Title: Rab29 (Ras-related protein Rab-7L1) in Rattus norvegicus [Q63481]

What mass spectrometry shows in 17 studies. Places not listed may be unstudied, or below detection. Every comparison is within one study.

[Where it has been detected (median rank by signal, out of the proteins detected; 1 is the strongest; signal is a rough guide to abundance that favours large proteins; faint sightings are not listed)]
- kidney tubules [#1500 of 5900 (1 study)]
- liver [#1800 of 4400 (2 studies, 1100 to 2500)]
- kidney [#2200 of 5100 (5 studies, 1700 to 2900)]
- prostate [#1900 of 3900 (1 study)]
- lung [#2700 of 7600 (2 studies, 2400 to 3100)]
- NR8383 cells [#2500 of 6000 (1 study)]
- glomerulus [#2700 of 6200 (1 study)]
- medial amygdala [#2600 of 4500 (1 study)]
- frontal cortex [#3700 of 6700 (1 study)]
- hippocampus [#5100 of 8500 (2 studies, 4600 to 5500)]
- INS-1E cells [#6100 of 10000 (1 study)]

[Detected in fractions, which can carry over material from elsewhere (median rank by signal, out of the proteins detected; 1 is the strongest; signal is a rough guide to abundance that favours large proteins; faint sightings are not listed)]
- liver, microsomes [#1600 of 5400 (1 study)]

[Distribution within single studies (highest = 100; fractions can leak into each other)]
- fractions of INS-1E cells: membranes 100, whole 34, nucleus 30

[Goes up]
- 7-day myotubes vs undifferentiated myoblasts [membrane-enriched fraction of rat L6 myoblast cell line differentiated into myotubes]: 1.4× (n=3)

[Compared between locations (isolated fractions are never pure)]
- membrane fraction vs total lysate [Rattus norvegicus INS-1E cells]: 2.2× higher (n=3)
- tubules vs glomeruli, after ex vivo perifusion [Rattus norvegicus]: 3.5× higher (n=3)
- lung vs kidney [Rattus norvegicus]: 1.9× lower (n=4)